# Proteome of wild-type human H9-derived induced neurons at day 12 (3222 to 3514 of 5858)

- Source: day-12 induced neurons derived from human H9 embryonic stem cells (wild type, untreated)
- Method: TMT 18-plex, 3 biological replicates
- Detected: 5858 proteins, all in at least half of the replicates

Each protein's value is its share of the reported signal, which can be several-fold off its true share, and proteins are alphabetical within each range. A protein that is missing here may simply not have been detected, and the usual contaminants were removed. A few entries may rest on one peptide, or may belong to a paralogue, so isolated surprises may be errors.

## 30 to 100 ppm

| gene | protein |
| --- | --- |
| ABCB7 | Iron-sulfur clusters transporter ABCB7, mitochondrial |
| ABCD3 | ATP-binding cassette sub-family D member 3 |
| ACSS3 | Acyl-CoA synthetase short-chain family member 3, mitochondrial |
| ACTN4 | K7EJH8_HUMAN Alpha-actinin-4 |
| ADCY9 | Adenylate cyclase type 9 |
| ADO | 2-aminoethanethiol dioxygenase |
| ADPRS | ADP-ribosylhydrolase ARH3 |
| AGFG1 | Arf-GAP domain and FG repeat-containing protein 1 |
| AGK | Acylglycerol kinase, mitochondrial |
| AGPAT1 | 1-acyl-sn-glycerol-3-phosphate acyltransferase alpha |
| AHCYL2 | Adenosylhomocysteinase 3 |
| AK4 | Adenylate kinase 4, mitochondrial |
| ALG5 | Dolichyl-phosphate beta-glucosyltransferase |
| AMT | Aminomethyltransferase, mitochondrial |
| ANAPC5 | Anaphase-promoting complex subunit 5 |
| ANKLE2 | Ankyrin repeat and LEM domain-containing protein 2 |
| ANXA11 | Annexin A11 |
| ARFGAP1 | ADP-ribosylation factor GTPase-activating protein 1 |
| ARHGAP17 | Rho GTPase-activating protein 17 |
| ATG2B | Autophagy-related protein 2 homolog B |
| ATP6V1C1 | V-type proton ATPase subunit C 1 |
| ATP6V1H | V-type proton ATPase subunit H |
| ATRN | Attractin |
| BAG5 | BAG family molecular chaperone regulator 5 |
| BAG6 | Large proline-rich protein BAG6 |
| BCL9 | B-cell CLL/lymphoma 9 protein |
| BLTP1 | Bridge-like lipid transfer protein family member 1 |
| BLTP3B | Bridge-like lipid transfer protein family member 3B |
| BLVRB | Flavin reductase (NADPH) |
| BOP1 | Ribosome biogenesis protein BOP1 |
| BPNT2 | Golgi-resident adenosine 3',5'-bisphosphate 3'-phosphatase |
| BRAP | BRCA1-associated protein |
| BSN | Protein bassoon |
| BTF3 | Transcription factor BTF3 |
| C11orf98 | Uncharacterized protein C11orf98 |
| C20orf112 | Nucleolar protein 4 like |
| CACNA2D2 | Voltage-dependent calcium channel subunit alpha-2/delta-2 |
| CALM1 | CALM_HUMAN Calmodulin |
| CAMK2D | Calcium/calmodulin-dependent protein kinase type II subunit delta |
| CAPN7 | Calpain-7 |
| CARS2 | Probable cysteine--tRNA ligase, mitochondrial |
| CC2D1A | Coiled-coil and C2 domain-containing protein 1A |
| CCDC22 | Coiled-coil domain-containing protein 22 |
| CCDC6 | Coiled-coil domain-containing protein 6 |
| CCDC88B | Coiled-coil domain-containing protein 88B |
| CCDC91 | Coiled-coil domain-containing protein 91 |
| CCNK | Cyclin-K |
| CD2AP | CD2-associated protein |
| CDC16 | Cell division cycle protein 16 homolog |
| CDH15 | Cadherin-15 |
| CEMIP2 | Cell surface hyaluronidase CEMIP2 |
| CENPF | Centromere protein F |
| CHGB | Secretogranin-1 |
| CHLSN | Protein cholesin |
| CHMP1A | Charged multivesicular body protein 1a |
| CISD2 | CDGSH iron-sulfur domain-containing protein 2 |
| CLGN | Calmegin |
| CMTR1 | Cap-specific mRNA (nucleoside-2'-O-)-methyltransferase 1 |
| CNNM4 | Metal transporter CNNM4 |
| COMMD2 | COMM domain-containing protein 2 |
| COMMD4 | COMM domain-containing protein 4 |
| CORO2B | Coronin-2B |
| COX7A2 | Cytochrome c oxidase subunit 7A2, mitochondrial |
| CRKL | Crk-like protein |
| CTNND2 | Catenin delta-2 |
| CTSC | Dipeptidyl peptidase 1 |
| CWC27 | Spliceosome-associated protein CWC27 homolog |
| CYRIA | CYFIP-related Rac1 interactor A |
| DENND2B | DENN domain-containing protein 2B |
| DGLUCY | D-glutamate cyclase, mitochondrial |
| DHCR7 | 7-dehydrocholesterol reductase |
| DHX8 | ATP-dependent RNA helicase DHX8 |
| DIP2A | Disco-interacting protein 2 homolog A |
| DMAC2 | Distal membrane-arm assembly complex protein 2 |
| DUS3L | tRNA-dihydrouridine(47) synthase [NAD(P)(+)]-like |
| DVL3 | Segment polarity protein dishevelled homolog DVL-3 |
| EDEM3 | ER degradation-enhancing alpha-mannosidase-like protein 3 |
| EFR3B | Protein EFR3 homolog B |
| EGFR | Epidermal growth factor receptor |
| EMC10 | ER membrane protein complex subunit 10 |
| EPB41L4A | Band 4.1-like protein 4A |
| EPHX1 | Epoxide hydrolase 1 |
| ERGIC2 | Endoplasmic reticulum-Golgi intermediate compartment protein 2 |
| EXOC8 | Exocyst complex component 8 |
| FAM98A | Protein FAM98A |
| FNBP4 | Formin-binding protein 4 |
| FNDC3A | Fibronectin type-III domain-containing protein 3A |
| FRMD4A | FERM domain-containing protein 4A |
| GAB2 | GRB2-associated-binding protein 2 |
| GALM | Galactose mutarotase |
| GAR1 | H/ACA ribonucleoprotein complex subunit 1 |
| GBA1 | Lysosomal acid glucosylceramidase |
| GDAP1 | Ganglioside-induced differentiation-associated protein 1 |
| GEMIN8 | Gem-associated protein 8 |
| GLE1 | mRNA export factor GLE1 |
| GNG2 | Guanine nucleotide-binding protein G(I)/G(S)/G(O) subunit gamma-2 |
| GNL2 | Nucleolar GTP-binding protein 2 |
| GPS1 | COP9 signalosome complex subunit 1 |
| GPSM1 | G-protein-signaling modulator 1 |
| GPSM2 | G-protein-signaling modulator 2 |
| GSTM1 | Glutathione S-transferase Mu 1 |
| GTF2F2 | General transcription factor IIF subunit 2 |
| HDAC8 | Histone deacetylase 8 |
| HEATR5B | HEAT repeat-containing protein 5B |
| HRC | Sarcoplasmic reticulum histidine-rich calcium-binding protein |
| IKBKG | NF-kappa-B essential modulator |
| INTS9 | Integrator complex subunit 9 |
| IPO11 | Importin-11 |
| KCTD10 | BTB/POZ domain-containing adapter for CUL3-mediated RhoA degradation protein 3 |
| KDM4A | Lysine-specific demethylase 4A |
| KDM4B | Lysine-specific demethylase 4B |
| KIAA0513 | Uncharacterized protein KIAA0513 |
| KIAA1143 | Uncharacterized protein KIAA1143 |
| KIF3C | Kinesin-like protein KIF3C |
| KNTC1 | Kinetochore-associated protein 1 |
| KSR1 | Kinase suppressor of Ras 1 |
| LANCL2 | LanC-like protein 2 |
| LGMN | Legumain |
| LIX1L | LIX1-like protein |
| LMAN2L | VIP36-like protein |
| LRRFIP2 | Leucine-rich repeat flightless-interacting protein 2 |
| LSM12 | Protein LSM12 |
| LSM14B | Protein LSM14 homolog B |
| LTV1 | Protein LTV1 homolog |
| LUZP1 | Leucine zipper protein 1 |
| LYAR | Cell growth-regulating nucleolar protein |
| LYRM7 | Complex III assembly factor LYRM7 |
| MAGI1 | Membrane-associated guanylate kinase, WW and PDZ domain-containing protein 1 |
| MAPK12 | Mitogen-activated protein kinase 12 |
| MAPK7 | Mitogen-activated protein kinase 7 |
| MAU2 | MAU2 chromatid cohesion factor homolog |
| MED13 | Mediator of RNA polymerase II transcription subunit 13 |
| MED14 | Mediator of RNA polymerase II transcription subunit 14 |
| MED20 | Mediator of RNA polymerase II transcription subunit 20 |
| MED24 | Mediator of RNA polymerase II transcription subunit 24 |
| MEF2D | Myocyte-specific enhancer factor 2D |
| MFF | Mitochondrial fission factor |
| MIB1 | E3 ubiquitin-protein ligase MIB1 |
| MICALL1 | MICAL-like protein 1 |
| MICU1 | Calcium uptake protein 1, mitochondrial |
| MIF | Macrophage migration inhibitory factor |
| MOV10 | Helicase MOV-10 |
| MPI | Mannose-6-phosphate isomerase |
| MPZL1 | Myelin protein zero-like protein 1 |
| MRPL14 | Large ribosomal subunit protein uL14m |
| MRPL19 | Large ribosomal subunit protein bL19m |
| MRPL2 | Large ribosomal subunit protein uL2m |
| MRPS17 | Small ribosomal subunit protein uS17m |
| MRPS2 | Small ribosomal subunit protein uS2m |
| MSANTD4 | Myb/SANT-like DNA-binding domain-containing protein 4 |
| MSRA | Mitochondrial peptide methionine sulfoxide reductase |
| MTCH1 | Mitochondrial carrier homolog 1 |
| MTF2 | Metal-response element-binding transcription factor 2 |
| MYO1D | Unconventional myosin-Id |
| NCAPD3 | Condensin-2 complex subunit D3 |
| NCSTN | Nicastrin |
| NDUFA12 | NADH dehydrogenase [ubiquinone] 1 alpha subcomplex subunit 12 |
| NDUFA3 | NADH dehydrogenase [ubiquinone] 1 alpha subcomplex subunit 3 |
| NIFK | MKI67 FHA domain-interacting nucleolar phosphoprotein |
| NLE1 | Notchless protein homolog 1 |
| NME1 | Nucleoside diphosphate kinase A |
| NME7 | Nucleoside diphosphate kinase homolog 7 |
| NMT2 | Glycylpeptide N-tetradecanoyltransferase 2 |
| NTPCR | Cancer-related nucleoside-triphosphatase |
| NUBP1 | Cytosolic Fe-S cluster assembly factor NUBP1 |
| NUBPL | Iron-sulfur cluster transfer protein NUBPL |
| NUP35 | Nucleoporin NUP35 |
| NUP58 | Nucleoporin p58/p45 |
| OARD1 | ADP-ribose glycohydrolase OARD1 |
| OTUB1 | Ubiquitin thioesterase OTUB1 |
| PALD1 | Paladin |
| PAPOLG | Poly(A) polymerase gamma |
| PCDH19 | Protocadherin-19 |
| PCID2 | PCI domain-containing protein 2 |
| PCNT | Pericentrin |
| PCYT1A | Choline-phosphate cytidylyltransferase A |
| PDCD10 | Programmed cell death protein 10 |
| PDCL | Phosducin-like protein |
| PDPR | Pyruvate dehydrogenase phosphatase regulatory subunit, mitochondrial |
| PEX1 | Peroxisomal ATPase PEX1 |
| PFDN4 | Prefoldin subunit 4 |
| PGP | Glycerol-3-phosphate phosphatase |
| PHF21A | PHD finger protein 21A |
| PIK3C2A | Phosphatidylinositol 4-phosphate 3-kinase C2 domain-containing subunit alpha |
| PLOD3 | Multifunctional procollagen lysine hydroxylase and glycosyltransferase LH3 |
| PMS1 | PMS1 protein homolog 1 |
| PNISR | Arginine/serine-rich protein PNISR |
| POLR1C | DNA-directed RNA polymerases I and III subunit RPAC1 |
| POMGNT1 | Protein O-linked-mannose beta-1,2-N-acetylglucosaminyltransferase 1 |
| PPFIA2 | Liprin-alpha-2 |
| PPP2R5B | Serine/threonine-protein phosphatase 2A 56 kDa regulatory subunit beta isoform |
| PPP2R5E | Serine/threonine-protein phosphatase 2A 56 kDa regulatory subunit epsilon isoform |
| PPTC7 | Protein phosphatase PTC7 homolog |
| PRIM2 | DNA primase large subunit |
| PRKAA1 | 5'-AMP-activated protein kinase catalytic subunit alpha-1 |
| PRKAB1 | 5'-AMP-activated protein kinase subunit beta-1 |
| PRR14L | Protein PRR14L |
| PSMD9 | 26S proteasome non-ATPase regulatory subunit 9 |
| PTPRF | Receptor-type tyrosine-protein phosphatase F |
| PURA | Transcriptional activator protein Pur-alpha |
| PWWP3A | PWWP domain-containing DNA repair factor 3A |
| RAB1B | Ras-related protein Rab-1B |
| RAB34 | Ras-related protein Rab-34 |
| RAB39B | Ras-related protein Rab-39B |
| RAB3D | Ras-related protein Rab-3D |
| RAMAC | RNA guanine-N7 methyltransferase activating subunit |
| RAVER1 | Ribonucleoprotein PTB-binding 1 |
| RBM15B | Putative RNA-binding protein 15B |
| RBMXL1 | RNA binding motif protein, X-linked-like-1 |
| RBSN | Rabenosyn-5 |
| RCOR1 | REST corepressor 1 |
| REEP3 | Receptor expression-enhancing protein 3 |
| RFC1 | Replication factor C subunit 1 |
| RHEB | GTP-binding protein Rheb |
| RIMS1 | Regulating synaptic membrane exocytosis protein 1 |
| RINT1 | RAD50-interacting protein 1 |
| RIPK1 | Receptor-interacting serine/threonine-protein kinase 1 |
| RNF220 | E3 ubiquitin-protein ligase RNF220 |
| RPS16 | Small ribosomal subunit protein uS9 |
| RPS24 | Small ribosomal subunit protein eS24 |
| RTN4RL2 | Reticulon-4 receptor-like 2 |
| SAMM50 | Sorting and assembly machinery component 50 homolog |
| SAP30BP | SAP30-binding protein |
| SCLY | Selenocysteine lyase |
| SCO2 | Protein SCO2 homolog, mitochondrial |
| SDC3 | Syndecan-3 |
| SDE2 | Splicing regulator SDE2 |
| SELENOH | Selenoprotein H |
| SETD3 | Actin-histidine N-methyltransferase |
| SGCB | Beta-sarcoglycan |
| SGSM3 | Small G protein signaling modulator 3 |
| SGTB | Small glutamine-rich tetratricopeptide repeat-containing protein beta |
| SHOC2 | Leucine-rich repeat protein SHOC-2 |
| SLC12A6 | Solute carrier family 12 member 6 |
| SLC12A9 | Solute carrier family 12 member 9 |
| SLC20A2 | Sodium-dependent phosphate transporter 2 |
| SLC25A25 | Mitochondrial adenyl nucleotide antiporter SLC25A25 |
| SLC4A2 | Anion exchange protein 2 |
| SMPD4 | Sphingomyelin phosphodiesterase 4 |
| SNRPD1 | Small nuclear ribonucleoprotein Sm D1 |
| SPCS2 | Signal peptidase complex subunit 2 |
| SPTLC2 | Serine palmitoyltransferase 2 |
| SREBF2 | Sterol regulatory element-binding protein 2 |
| STAT6 | Signal transducer and activator of transcription 6 |
| STK39 | STE20/SPS1-related proline-alanine-rich protein kinase |
| STX12 | Syntaxin-12 |
| STX7 | Syntaxin-7 |
| SURF4 | Surfeit locus protein 4 |
| SYNE1 | Nesprin-1 |
| SZRD1 | SUZ RNA-binding domain-containing |
| TAF1 | Transcription initiation factor TFIID subunit 1 |
| TAF4 | Transcription initiation factor TFIID subunit 4 |
| TBC1D10B | TBC1 domain family member 10B |
| TBCD | Tubulin-specific chaperone D |
| TBCK | TBC domain-containing protein kinase-like protein |
| TEX2 | Testis-expressed protein 2 |
| TIMM29 | Mitochondrial import inner membrane translocase subunit Tim29 |
| TIMM8B | Mitochondrial import inner membrane translocase subunit Tim8 B |
| TM9SF4 | Transmembrane 9 superfamily member 4 |
| TMA7 | Translation machinery-associated protein 7 |
| TMED4 | Transmembrane emp24 domain-containing protein 4 |
| TMED5 | Transmembrane emp24 domain-containing protein 5 |
| TMLHE | Trimethyllysine dioxygenase, mitochondrial |
| TMX3 | Protein disulfide-isomerase TMX3 |
| TPT1 | Translationally-controlled tumor protein |
| TRA2A | Transformer-2 protein homolog alpha |
| TRAPPC10 | Trafficking protein particle complex subunit 10 |
| TRIM26 | Tripartite motif-containing protein 26 |
| TRIM3 | Tripartite motif-containing protein 3 |
| TRMT5 | tRNA (guanine(37)-N(1))-methyltransferase |
| TRMT6 | tRNA (adenine(58)-N(1))-methyltransferase non-catalytic subunit TRM6 |
| TTBK1 | Tau-tubulin kinase 1 |
| TXNDC12 | Thioredoxin domain-containing protein 12 |
| UBN1 | Ubinuclein-1 |
| UBR1 | E3 ubiquitin-protein ligase UBR1 |
| UBR7 | Putative E3 ubiquitin-protein ligase UBR7 |
| UBXN4 | UBX domain-containing protein 4 |
| UNC13A | Protein unc-13 homolog A |
| UNC13B | Protein unc-13 homolog B |
| USP19 | Ubiquitin carboxyl-terminal hydrolase 19 |
| USP22 | Ubiquitin carboxyl-terminal hydrolase 22 |
| USP24 | Ubiquitin carboxyl-terminal hydrolase 24 |
| VANGL2 | Vang-like protein 2 |
| WARS2 | Tryptophan--tRNA ligase, mitochondrial |
| WDR82 | WD repeat-containing protein 82 |
| WDTC1 | WD and tetratricopeptide repeats protein 1 |
| XAB2 | Pre-mRNA-splicing factor SYF1 |
| XRN1 | 5'-3' exoribonuclease 1 |
| ZNF219 | Zinc finger protein 219 |
| ZNF22 | Zinc finger protein 22 |
| ZNF768 | Zinc finger protein 768 |
| ZRANB2 | Zinc finger Ran-binding domain-containing protein 2 |
| ZZEF1 | Zinc finger ZZ-type and EF-hand domain-containing protein 1 |